Title: OPG209 (Protein OPG209) in Vaccinia virus [P17365]

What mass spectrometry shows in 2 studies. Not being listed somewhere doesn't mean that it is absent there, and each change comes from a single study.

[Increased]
- vaccinia virus 4 h vs 18 h mock, in human HFFF-TERT fibroblasts: 1.9-fold (n=3)
- vaccinia virus 6 h vs 18 h mock, in human HFFF-TERT fibroblasts: 9.1-fold (n=3)
- vaccinia virus 8 h vs 18 h mock, in human HFFF-TERT fibroblasts: 13-fold (n=3)
- vaccinia virus 12 h vs 18 h mock, in human HFFF-TERT fibroblasts: 13-fold (n=3)
- vaccinia virus 18 h vs 18 h mock, in human HFFF-TERT fibroblasts: 13-fold (n=3)
- vvDD-IL15 vaccinia virus infection vs mock, in human PANC-1 pancreatic carcinoma cells: 10-fold (n=4)
- vvDD-IL2 vaccinia virus infection vs mock, in human PANC-1 pancreatic carcinoma cells: 8.4-fold (n=4)

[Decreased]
- MG132 (from 2 h after infection) vs no MG132, in vaccinia virus infection at 12 h, in human HFFF-TERT fibroblasts: 1.6-fold (n=3)